Title: cdc73 (Parafibromin) in Danio rerio

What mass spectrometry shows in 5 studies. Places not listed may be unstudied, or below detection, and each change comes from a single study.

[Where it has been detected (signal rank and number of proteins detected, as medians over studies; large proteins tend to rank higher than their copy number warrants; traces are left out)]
* liver — no. 1100 of 5200 (1 study)
* embryo — no. 1000 of 3800 (1 study)
* PAC2 cells — no. 1700 of 6400 (1 study)
* larval trunk — no. 3200 of 6800 (1 study)
* ventricle — no. 3500 of 5000 (1 study)
* atrium — no. 3600 of 5300 (1 study)